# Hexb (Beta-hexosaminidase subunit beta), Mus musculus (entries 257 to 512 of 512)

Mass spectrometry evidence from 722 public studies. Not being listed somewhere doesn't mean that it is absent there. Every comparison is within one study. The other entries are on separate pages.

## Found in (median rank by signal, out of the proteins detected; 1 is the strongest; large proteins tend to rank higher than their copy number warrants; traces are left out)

LLC cells — #2900 of 5500 (1 study)
gastrocnemius muscle — #2700 of 4700 (2 studies, 2600 to 2700)
cardiomyocytes — #3000 of 5800 (2 studies, 2100 to 3800)
cultured hippocampal neurons — #2700 of 4400 (1 study)
Hepa 1-6 cells — #3100 of 6100 (2 studies, 3000 to 3200)
right ventricle — #2800 of 4900 (3 studies, 2400 to 3500)
heart left ventricle — #2900 of 5000 (3 studies, 1900 to 3200)
glomerulus — #2700 of 4200 (5 studies, 1600 to 3500)
neural retina — #3300 of 6200 (2 studies, 2400 to 4200)
quadriceps muscle — #2800 of 4700 (2 studies, 2600 to 3100)
MH22a cells — #3300 of 6300 (1 study)
retina — #3300 of 6100 (5 studies, 1300 to 5000)
retinal progenitor cells — #2900 of 4700 (1 study)
kidney medullary cells — #2800 of 4200 (1 study)
bone marrow pro/pre-B cells — #2800 of 4200 (1 study)
B16-F10 cells — #3800 of 7400 (1 study)
spinal cord neural stem cells — #3200 of 5400 (1 study)
left ventricle — #3100 of 4900 (4 studies, 2500 to 3400)
posterior presomitic mesoderm — #4200 of 7800 (1 study)
embryo — #3900 of 5700 (1 study)
pancreas — #4800 of 7400 (2 studies, 4400 to 5100)
anterior presomitic mesoderm — #5100 of 7500 (1 study)
somites — #5200 of 7500 (1 study)

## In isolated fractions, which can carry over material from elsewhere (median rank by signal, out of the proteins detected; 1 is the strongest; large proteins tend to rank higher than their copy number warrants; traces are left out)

9091 pancreatic cancer cells, culture medium — #64 of 2700 (1 study)
RAW264.7 cells, culture medium — #38 of 680 (1 study)
MC38 cells, culture medium — #76 of 1800 (1 study)
mast cells, secretome — #37 of 340 (1 study)
bone marrow neutrophils, neutrophil extracellular traps — #160 of 4600 (1 study)
cerebrospinal fluid, depleted of abundant proteins — #36 of 220 (1 study)
bone marrow-derived macrophages, culture medium — #85 of 1200 (1 study)
mast cell intracellular traps, secretome — #56 of 440 (1 study)
brain endothelial cells, culture medium — #120 of 2000 (1 study)
astrocytes, culture medium — #160 of 3400 (1 study)
8661 pancreatic cancer cells, culture medium — #150 of 2600 (1 study)
pancreatic cancer cell lines, culture medium — #92 of 650 (1 study)
bone marrow neutrophils, neutrophil extracellular traps (Mus musculus with SFTS virus) — #250 of 4200 (1 study)
GT1-7 cells, light organelle pellet — #250 of 3500 (1 study)
spleen macrophages, culture medium — #81 of 280 (1 study)
GT1-7 cells, mitochondria — #290 of 3400 (1 study)
pancreatic cancer cells, culture medium — #270 of 2800 (1 study)
reprogrammed hepatocytes, culture medium — #210 of 1700 (1 study)
bone marrow-derived macrophages, phagosomes — #240 of 2100 (1 study)
brain, myelin — #210 of 1600 (1 study)
embryonic fibroblasts, culture medium — #250 of 2300 (2 studies, 210 to 300)
brain microvessels, microvascular fragments — #520 of 9100 (1 study)
splenic dendritic cells, intracellular compartment — #220 of 1500 (1 study)
SCLC cells, extracellular vesicles — #320 of 2300 (1 study)
cerebral cortex, cytosol — #620 of 8200 (1 study)
intestinal organoids, mitochondria — #390 of 2700 (1 study)
Renca cells, extracellular vesicles — #230 of 840 (1 study)
RAW264.7 cells, phagosomes — #420 of 2800 (1 study)
bone marrow c-Kit+ cells, culture medium — #270 of 1000 (1 study)
J774 macrophages, light membranes — #460 of 3100 (1 study)
bone marrow, cytoplasm — #740 of 7300 (1 study)
bone marrow-derived dendritic cells, phagosomes — #410 of 2300 (1 study)
embryonic fibroblasts, chromatin gradient fraction 3 — #270 of 990 (1 study)
bone marrow, membranes — #800 of 8500 (1 study)
cerebral cortex, synaptosomes — #710 of 6400 (2 studies, 460 to 950)
embryonic fibroblasts, chromatin gradient fraction 2 — #400 of 1900 (1 study)
hippocampus, cytosol — #800 of 7800 (1 study)
brain, membranes — #640 of 4300 (2 studies, 620 to 660)
cortical neurons, membranes — #430 of 1900 (1 study)
gonadal white adipocytes, culture medium — #820 of 6900 (1 study)
kidney tubular epithelial cells, mitochondria — #370 of 1400 (1 study)
cancer-associated fibroblasts, culture medium — #610 of 3400 (1 study)
striatum, synaptosomes — #990 of 7800 (1 study)
cortical cultures, culture medium — #570 of 2500 (1 study)
hippocampus, synaptosomes — #840 of 4800 (5 studies, 440 to 1300)
cortical cultures, culture medium (Mus musculus with Human alphaherpesvirus 1) — #630 of 2600 (1 study)
C2C12 cells, cytoplasm — #1000 of 6900 (1 study)
brain, synaptic vesicles — #720 of 3100 (1 study)
MH-S cells, extracellular vesicles — #900 of 4300 (1 study)
mesothelial cells, cytosol — #720 of 2600 (1 study)
mesothelial cells, membranes — #1100 of 6000 (1 study)
brain, mitochondria — #790 of 3100 (1 study)
primary myoblasts, cytoplasm — #890 of 3800 (1 study)
brown adipocytes, mitochondria — #830 of 3200 (1 study)
embryonic stem cells, nucleus — #980 of 4200 (1 study)
hippocampus, P2 membrane fraction — #840 of 2900 (1 study)
dermal microvascular endothelial cells, extracellular vesicles — #950 of 3300 (1 study)
liver, cytoplasm — #1400 of 6600 (1 study)
brain and spinal cord, myelin — #1200 of 4400 (1 study)
brain endothelial cells, extracellular vesicles — #1300 of 4900 (1 study)
inferior colliculus, synaptosome-enriched P2 fraction — #1300 of 4700 (1 study)
cerebral cortex, synaptoneurosomes — #2000 of 8600 (1 study)
kidney, nuclear extract — #2000 of 7200 (1 study)

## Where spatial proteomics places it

lysosome — kidney, liver, E14TG2a cells

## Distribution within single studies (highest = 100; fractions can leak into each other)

kidney 100, brain 87, liver 52
spleen 100, lung 82, thymus 16, kidney 15
morula 100, 8-cell embryo 74, blastocyst 71, 4-cell embryo 48, down to late 2-cell embryo 23
cultured microglia 100, microglia 26, BV-2 cells 3
cerebral cortex 100, hippocampus 87, cerebellum 40
bone marrow 100, spleen 82, brain 44, kidney 42, down to heart 16
fractions of 4T1 cells: motile vesicles 100, 2800 g pellet 18, blebbisomes 16, large extracellular vesicles 7, down to small extracellular vesicles 4

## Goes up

mouse oocytes and preimplantation embryos | 8-cell embryo vs 4-cell embryo | 1.6-fold (n=3)
aorta arch of adult male Ldlr-/- mice | high-fat diet vs normal chow diet | 3.2-fold (n=5)
aorta of Ldlr-deficient mice | high-fat diet vs regular chow diet, 3 months | 4.5-fold (n=4)
aorta of Ldlr-deficient mice | high-fat diet vs regular chow diet, 6 months | 10-fold (n=4)
mouse Ba/F3 cells expressing FLT3-ITD with the insertion in the juxtamembrane domain | quizartinib (24 h) vs untreated | 2.4-fold (n=4)
mouse Ba/F3 cells expressing FLT3-ITD with the insertion in the tyrosine kinase domain | quizartinib (24 h) vs untreated | 2.2-fold (n=4)
blastocysts from C57BL/6J female x PWK/PhJ male mice, cultured in vitro from 8-cell embryos vs full-grown oocytes of C57BL/6J female mice | blastocyst vs full-grown oocyte | quantified only in Blastocyst (n=2)
interscapular brown adipose tissue of mice | high-fat diet vs normal chow diet | 1.5-fold (n=4)
cecum of adult female C57BL/6J mice | germ-free vs conventional microbiota | 2.4-fold (n=7)
corpus callosum of mice | lysolecithin lesion at 7 dpi vs no injection | 5.3-fold (n=4)
corpus callosum of mice | lysolecithin lesion at 14 dpi vs no injection | 4.5-fold (n=5)
mouse embryonic fibroblasts and early iPSC colonies during reprogramming with Yamanaka factors | CYLD-deficient vs wild-type, day 3 of reprogramming | 1.9-fold (n=3)
mouse E14 embryonic stem cells cultured without feeders | hypoxia (2% O2, 7 days) vs normoxia (20% O2) | 1.8-fold (n=2)
mouse E14 embryonic stem cells | mTOR inhibitor (48 h) vs untreated | 2.4-fold (n=3)
epididymal visceral white adipose tissue of mice | 8 weeks high-fat diet vs 8 weeks regular chow | 3.2-fold (n=5)
epididymal visceral white adipose tissue of mice | 4 weeks high-fat diet then 4 weeks chow vs 8 weeks regular chow | 5.8-fold (n=5)
mouse EPP2 pancreatic cancer cells with doxycycline-induced Cas9 | 50 nM rapamycin (40 h) vs DMSO in Ctu1 knockout cells | 1.6-fold (n=5)
mouse H2.35 liver epithelial cells | 0.3 µM remdesivir plus 6 µM ivermectin vs infected DMSO control | 2.1-fold (n=3)
mouse H2.35 liver epithelial cells | remdesivir plus ivermectin vs 0.3 µM remdesivir alone, both infected | 1.9-fold (n=3)
heart tissue of mice | heterozygous Chchd10 mutant knock-in vs wild type | 1.7-fold (n=4)
hippocampus of mice | 5xFAD vs wild type | 1.6-fold (n=6)
hippocampus of female mice | Tg-SwDI vs wild type, both placebo treated | 1.9-fold (n=4)
neutrophils differentiated from mouse Hoxb8 cells for 4 days vs mouse Hoxb8 cell-derived progenitors, before differentiation | day 4 neutrophils vs day 0 progenitors, control cells | 18-fold (n=3)
mini-gut organoids grown from mouse Lgr5+ intestinal stem cells in Matrigel | differentiated enterocyte-like state (Wnt inhibition with IWP-2) vs crypt-like state (Wnt stimulation with CHIR99021) | 5.2-fold (n=3)
mini-gut organoids grown in Matrigel from mouse Lgr5+ intestinal stem cells | differentiated (Wnt inhibition, IWP-2) vs crypt-like (Wnt stimulation, CHIR99021) | 5.3-fold (n=3)
small intestinal organoids from VillinCreER T2 Cdk8 flox/flox Cdk19 knockout mice | 4-OHT-induced Cdk8 deletion (Cdk8/19 knockout) vs ethanol vehicle | 1.5-fold (n=3)
kidney lysosomal fractions of mice | AEP knockout vs wild type | 2-fold (n=3)
kidney of adult mice | unilateral ureteral obstruction vs sham operation | 1.7-fold (n=5)
kidney of mice with hepatocyte-specific Uox deletion and control mice | liver-specific Uox knockout vs control | 1.6-fold (n=6)
mouse oocytes and preimplantation embryos | late 2-cell embryo vs late 1-cell embryo | quantified only in late 2-cell (n=3)
left ventricle of male C57BL/6J mice | old (20 months) vs young (3 months) | 1.6-fold (n=5)
whole lenses of postnatal day 1 C57BL/6J mice vs whole lenses of embryonic day 15.5 C57BL/6J mice | postnatal day 1 vs embryonic day 15.5, wild type | 1.3-fold (n=3)
lungs of adult mice with doxycycline-inducible Nedd4-2 deletion in lung epithelial cells and littermate controls | Nedd4-2 conditional knockout vs control, both on vehicle food | 1.9-fold (n=8)
lung tissue of mice | bleomycin-induced fibrosis at day 28 vs healthy day 0 | 2-fold (n=4)
lung tissue of mice | bleomycin vs saline, in Vcan heterozygous mice | 6.9-fold (n=3)
lung of adult C57BL/6J mice | bleomycin (21 days) vs PBS, in wild type | 1.5-fold (n=3)
secreted proteins from cultured mouse mast cells | DNP stimulation vs unstimulated | 7-fold (n=3)
matrix vesicles isolated from extracellular matrix of MC3T3-E1 mouse osteoblast cultures | day 21 vs day 7 of osteogenic differentiation | 1.4-fold (n=3)
mouse MH22a hepatoma cells | tirapazamine-resistant subline (kept in 5 µM tirapazamine) vs parental line | 1.3-fold (n=3)
CD11b-positive microglia isolated from cerebrum of mice | APP NL-G-F knock-in vs wild type, 12 months old | 1.5-fold (n=3)
acutely isolated (CD11b MACS) microglia from mice | Cln3Δex7/8 homozygous vs control, at 3 months of age | 1.9-fold (n=5)
acutely isolated (CD11b MACS) microglia from mice | Cln3Δex7/8 homozygous vs control, at 12 months of age | 2-fold (n=4)
neural retina of mice at postnatal day 18 | rd10 (vehicle-treated) vs normal C57BL/6J | 2-fold (n=4)
pancreas of mice | cerulein-induced acute pancreatitis vs sham | 2.3-fold (n=6)
pancreatic islets of female mice | beta-cell Vps41 knockout vs floxed control | 2.3-fold (n=3)
prostate tissue of mice | hormone pellet (8 weeks) vs untreated | 4.3-fold (n=7)
retina of Oat mutant mouse line | Oat knockout vs heterozygous | 1.6-fold (n=4)
right atrium of male C57BL/6J mice | old (20 months) vs young (3 months) | 1.6-fold (n=5)
right ventricle of mice | Pkp2 conditional knockout vs control | 2.4-fold (n=5)
sciatic nerve of 4-week-old female mice | spared nerve injury vs sham surgery, 7 days after | 1.8-fold (n=6)
sciatic nerve of 4-week-old female mice | spared nerve injury vs sham surgery, 14 days after | 2.2-fold (n=5)
sciatic nerve of 4-week-old male mice | spared nerve injury vs sham surgery, 7 days after | 1.9-fold (n=6)
sciatic nerve of 4-week-old male mice | spared nerve injury vs sham surgery, 14 days after | 2.5-fold (n=6)
spleen of C57BL/6J mice | 4 weeks vs 1 week of age | 1.9-fold (n=10)
synaptic membrane fraction from striatum of mice | glutamatergic neuron-specific Fbxo7 knockout vs wild type | 2-fold (n=3)
superior mesenteric artery of 14-week-old mice | smooth muscle-specific LRP1 knockout vs wild type | 4.1-fold (n=4)
murine T cells | hypoxia vs normoxia, wild type | 1.6-fold (n=4)
testis of 11-month-old male mice | human aromatase overexpression (AROM+) vs wild type | 17-fold (n=3)
testes of adult mice | Mov10l1 conditional knockout vs littermate control | 4-fold (n=5)
testis of six-week-old male C57 mice | NHWD870 (4 mg/kg, 3 weeks) vs untreated | 1.5-fold (n=3)
ventricular septum of male C57BL/6J mice | old (20 months) vs young (3 months) | 1.6-fold (n=5)

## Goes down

conditioned medium of lethally irradiated mouse 3T3-J2 fibroblast feeder cells | low-quality vs standard-quality feeder layer, medium at 6 h | 1.9-fold (n=3)
secreted proteins in concentrated culture supernatant of mouse 9091 pancreatic cancer cells | trametinib plus nintedanib (3 days) vs untreated | 3.8-fold (n=3)
secreted proteins in concentrated culture supernatant of mouse 9091 pancreatic cancer cells | trametinib plus nintedanib (7 days) vs untreated | 3-fold (n=3)
primary B cells from mouse lymph nodes, activated in culture | LPS + IL-4 stimulation vs naive | 3-fold (n=3)
primary B cells from mouse lymph nodes | activated vs naive | 3-fold (n=3)
CD19+ B cells sorted from lymph nodes of adult C57BL/6 mice | LPS and IL-4 (24 h) vs naive | 2.2-fold (n=3)
B cells purified from lymph nodes of adult C57BL/6 mice | anti-CD40 + IL-4 (40 h) vs naive | 1.6-fold (n=3)
B cells purified from lymph nodes of adult C57BL/6 mice | anti-IgM (40 h) vs naive | 1.8-fold (n=3)
B cells purified from lymph nodes of adult C57BL/6 mice | anti-IgM + anti-CD40 (40 h) vs naive | 3-fold (n=3)
B cells purified from lymph nodes of adult C57BL/6 mice | anti-IgM + anti-CD40 + IL-4 (40 h) vs naive | 2.3-fold (n=3)
B cells purified from lymph nodes of adult C57BL/6 mice | anti-IgM + IL-4 (40 h) vs naive | 1.8-fold (n=3)
FACS-sorted blood progenitor cells from mice | GATA-2 -77 enhancer mutant vs wild type | 1.8-fold (n=3)
bone marrow-derived macrophages differentiated in vitro with M-CSF from C57BL/6J mice | LPS (10 ng/ml, 24 h) vs untreated | 1.6-fold (n=4)
sorted CD45-intermediate B220-intermediate IgM-negative pro- and pre-B cell precursors from bone marrow of mice | leukemia with heterozygous mutant IL7R vs control pro/pre-B cells | 1.6-fold (n=3)
brain of mice | aged vs postnatal day 25 | 2.1-fold (n=3)
primary CD4+ T cells from mice transduced with an empty vector | CD3/CD28 activation for 48 h vs non-stimulated, empty vector | 2.1-fold (n=4)
CD8+ T cells from wild-type mice | CD3/CD28 stimulation for 48 h vs not stimulated, Foxk1 knockout | 6.4-fold (n=4)
cerebrospinal fluid of 3-month-old C57BL/6J mice | pexidartinib (PLX3397) microglia depletion vs untreated control | 13-fold (n=9)
colon of adult C57BL/6 mice | DSS-induced colitis vs healthy control | 1.7-fold (n=2)
FFPE colon tissue of mice | DSS colitis vs untreated | 2.8-fold (n=3)
isolated colonic epithelial cells of mice | Citrobacter rodentium infection (14 days) vs uninfected, in Dhps floxed mice | 2.5-fold (n=4)
EpCAM+ colonic epithelial cells sorted from distal colon of C57BL/6 mice | wild-type C. rodentium-attached cells (6 dpi) vs uninfected | 2-fold (n=3)
EpCAM+ colonic epithelial cells sorted from distal colon of C57BL/6 mice | CRM12 C. rodentium-attached cells (6 dpi) vs uninfected | 1.4-fold (n=3)
mouse embryonic fibroblasts and early iPSC colonies during reprogramming with Yamanaka factors | day 3 vs day 0 of reprogramming, wild-type | 2.1-fold (n=3)
mouse embryonic stem cells (E14TG2a) differentiated towards epiblast-like cells | 24 h of epiblast-like cell induction vs untreated | 1.6-fold (n=4)
mouse embryonic stem cells (E14TG2a) differentiated towards epiblast-like cells | 48 h of epiblast-like cell induction vs untreated | 3.4-fold (n=4)
mouse embryonic stem cells (E14TG2a) differentiated towards epiblast-like cells | 72 h of epiblast-like cell induction vs untreated | 4.6-fold (n=4)
mouse E14Tg2a embryonic stem cells | serum/LIF steady state vs 2iL ground state | 2.8-fold (n=3)
mouse E14Tg2a embryonic stem cells | epiblast-like stem cells (72 h) vs 2iL ground state | 3.6-fold (n=3)
mouse E14Tg2a embryonic stem cells | 2iL to serum/LIF for 1 day vs 2iL | 3.7-fold (n=3)
mouse E14Tg2a embryonic stem cells | 2iL to serum/LIF for 3 days vs 2iL | 4-fold (n=3)
mouse E14Tg2a embryonic stem cells | 2iL to serum/LIF for 7 days vs 2iL | 2.2-fold (n=3)
epiblast-like cells differentiated for 48 h from mouse J1 embryonic stem cells vs naive mouse J1 embryonic stem cells cultured in 2i/LIF | epiblast-like cells (48 h differentiation) vs naive embryonic stem cells, both wild type | 6.3-fold (n=3)
gastrocnemius muscle of adult male mice | muscle-specific Taz knockout vs wild type, both on high-fat diet with fish oil | 1.5-fold (n=4)
mouse embryonic stem cell-derived gastruloids | 48 h vs 0 h | 1.8-fold (n=3)
mouse embryonic stem cell-derived gastruloids | 96 h vs 0 h | 1.5-fold (n=3)
mouse embryonic stem cell-derived gastruloids | 120 h vs 0 h | 1.7-fold (n=3)
Hoxb8-derived mouse macrophages | Borcs7 knockout vs vector control | 1.6-fold (n=8)
Hoxb8-immortalized myeloid progenitors from C57BL/6 mice differentiated into macrophages in culture | CCDC134 knockout vs control sgRen | 1.9-fold (n=4)
immortalized adult-derived mouse microglial (IMG) cells | LPS (24 h) vs untreated, in wild type cells | 1.8-fold (n=3)
immortalized mouse macrophages (wild type) | LPS (24 h) vs untreated | 1.9-fold (n=3)
immortalized mouse macrophages with CRISPR MARCKS knockout | LPS (24 h) vs untreated, in MARCKS knockout cells | 1.9-fold (n=3)
inguinal white adipose tissue of adult male C57BL/6J mice | high-fat diet-induced obesity vs chow-fed control | 1.8-fold (n=5)
intestinal epithelial cells isolated from the colon of mice | wild-type Citrobacter rodentium infection vs uninfected | 2.2-fold (n=2)
J774.2 mouse macrophage cells | Mycobacterium tuberculosis infection (MOI 5, 24 h) vs uninfected | 1.7-fold (n=3)
liver of mice fed a choline-deficient, L-amino acid-defined, high-fat diet | Cideb ASO vs control ASO, both on CDAHFD | 1.5-fold (n=6)
liver of mice | HPRT1 DsiRNA lipid nanoparticles vs no lipid nanoparticles, LDLR knockout | 2-fold (n=3)
liver of C57BL/6J mice | 4 weeks vs 1 week of age | 2-fold (n=10)
lungs of adult mice with doxycycline-inducible Nedd4-2 deletion in lung epithelial cells and littermate controls | pirfenidone vs vehicle in Nedd4-2 conditional knockout mice | 1.7-fold (n=8)
quiescent primary lung fibroblasts from mice, grown to confluence in culture | 450 mOsm/l medium vs 350 mOsm/l control, both at 37 °C | 1.4-fold (n=2)
cultured primary mouse mast cells | IL-4 and IL-33 vs untreated | 1.7-fold (n=4)
mouse MBEC4 brain microvascular endothelial cells | low arginine vs normal arginine medium, both with DMSO | 2-fold (n=3)
mouse MBEC4 brain microvascular endothelial cells | low arginine vs normal arginine medium, both with GCN2iB | 1.9-fold (n=3)
MutuDC dendritic cell line from mouse | CpG vs mock | 1.6-fold (n=3)
naive CD4+ T cells purified from spleens of mice | 24 h activation with anti-CD3/CD28 vs resting, young mice | 3.6-fold (n=3)
NIH3T3 mouse fibroblast stable clones expressing human Erk1 | Erk1 R84H vs wild-type Erk1, day 1 | 1.6-fold (n=3)
NIH3T3 mouse fibroblast stable clones expressing human Erk1 | Erk1 R84S vs wild-type Erk1, day 3 | 1.5-fold (n=3)
oocytes isolated from mouse ovaries | postnatal day 5 vs day 2 | quantified only in P2 (n=6)
conditioned medium of cultured pancreatic cancer cells derived from KPCP mouse tumors | BB94 vs DMSO | 1.6-fold (n=3)
primary hepatocytes isolated from liver of adult male C57BL/6NTac mice and 2D-cultured vs liver of adult male C57BL/6NTac mice | 24 h 2D culture of primary hepatocytes vs whole liver | 3.8-fold (n=8)
secretome of primary mouse neurons in culture | iRhom1 knockout vs wild type | 1.5-fold (n=6)
subcutaneous white adipose tissue of male C57BL/6J mice | cold (5 °C) vs thermoneutral (30 °C), 3 weeks | 1.6-fold (n=5)
tear fluid of C57BL/6 mice | female vs male, in young mice | 2.7-fold (n=9)
tear fluid of C57BL/6 mice | female vs male, in aged mice | 2.4-fold (n=9)
white adipose tissue of mice | 5% protein vs 20% protein diet, both high-carbohydrate, wild type | 1.5-fold (n=4)

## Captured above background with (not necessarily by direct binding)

anti-HA pull-downs from immortalized mouse embryonic fibroblasts | LysoTag lysosome IP vs mock IP, wild-type VPS35 | 37-fold (n=6)
anti-HA pull-downs from immortalized mouse embryonic fibroblasts | LysoTag lysosome IP vs mock IP, VPS35 D620N | 62-fold (n=6)
anti-HA pull-downs from homozygous VPS35 D620N knock-in mouse embryonic fibroblasts | LysoTag lysosome IP vs mock IP | 21-fold (n=6)
lysosomal immunoprecipitates from doxycycline-inducible Cas9 mouse embryonic fibroblasts expressing TMEM192 tags | TMEM192-3xHA Lyso-IP vs TMEM192-2xFlag control IP | 4.3-fold (n=4)
phagosome lumen proximity-labeling pull-downs from immortalized mouse bone marrow-derived macrophages | HRP-coated E. coli phagosome labeling vs unlabeled E. coli control | 5.7-fold (n=3)
lysosome immunoprecipitates from liver of adult mice | LysoTag (L+) lysosome IP vs control (L-) IP | 230-fold (n=3)
anti-HA lysosome immunoprecipitates from mouse Neuro-2a neuroblastoma cells | TMEM192-3xHA anti-HA LysoIP vs untagged background, cells without human APOE | 44-fold (n=3)
anti-HA lysosome immunoprecipitates from mouse Neuro-2a neuroblastoma cells | TMEM192-3xHA anti-HA LysoIP vs untagged background, cells expressing human APOE3 | 40-fold (n=3)
anti-HA lysosome immunoprecipitates from mouse Neuro-2a neuroblastoma cells | TMEM192-3xHA anti-HA LysoIP vs untagged background, cells expressing human APOE4 | 60-fold (n=3)
sciatic nerve axoplasm of mice, pulled down with biotinylated RNA | B2 SINE 5' fragment RNA pull-down vs biotin-only pull-down | 2.9-fold (n=3)
anti-FLAG pull-downs from culture supernatant of mouse SIM-A9 microglial cells with doxycycline-induced HMGB1 expression | p3xFlag-HMGB1 pull-down vs non-tagged HMGB1 control, both LPS-treated | 2.1-fold (n=3)

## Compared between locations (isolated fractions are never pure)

extracellular vesicles from mouse 4T1 breast cancer cells | MoVes vs small EVs | 25-fold higher (n=3)
extracellular vesicles from mouse 4T1 breast cancer cells | MoVes vs large EVs | 11-fold higher (n=3)
Mus musculus bone marrow monocytes | CD11b-high vs CD11b-low precursors, both from control mice | 1.5-fold higher (n=4)
Mus musculus | isolated brain endothelial cells vs full brain tissue | 2.3-fold higher (n=4)
Mus musculus | cerebellum vs frontal cortex | 1.8-fold lower (n=8)
Mus musculus | GFP-positive interneurons vs GFP-negative cells, both from sham mice | 3.3-fold lower (n=6)
Mus musculus | GFP-positive interneurons vs GFP-negative cells, both sham | 2.3-fold lower (n=6)
Mus musculus | distal vs proximal colon epithelium | 16-fold higher (n=4)
Mus musculus | dorsal spinal cord vs dorsal root ganglia | 1.5-fold lower (n=6)
FACS-sorted cells from mouse embryonic stem cell-derived gastruloids | BFP-positive vs reporter-negative cells | 2.3-fold higher (n=3)
Mus musculus nuclear extract | kidney vs liver, ZT4 | 1.5-fold higher (n=3)
Mus musculus nuclear extract | kidney vs liver, ZT7 | 2-fold higher (n=3)
Mus musculus | liver vs brain | 1.7-fold lower (n=2)
Mus musculus | lung vs kidney | 4.9-fold higher (n=3)
Mus musculus | sorted mast cells vs total peritoneal exudate cells | 25-fold higher (n=6)
Mus musculus | pDC vs cDC1 | 2.2-fold lower (n=4)
Mus musculus | pDC vs cDC2 | 1.9-fold lower (n=4)
Mus musculus | preCFU-E vs preMegE, both wild type | 2.7-fold lower (n=3)
Mus musculus | epithelial cell-enriched fraction vs whole jejunum tissue | 1.9-fold higher (n=9)
Mus musculus T-cell blasts | TIS vs parental cell lysate | 2.3-fold lower (n=3)
Mus musculus T-cell blasts | CD8+ vs CD4+ T-cell blast lysate | 2-fold lower (n=3)
soleus muscle of mice, dissected into parts | tendon vs central muscle | quantified only in tendon (n=4)
Mus musculus | thymus vs spleen | 6.9-fold lower (n=3)

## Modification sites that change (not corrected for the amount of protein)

S357 phosphorylation (P20060): quiescent primary lung fibroblasts from mice, grown to confluence in culture | 32 °C vs 37 °C, both in 350 mOsm/l medium | 1.6-fold higher (n=2)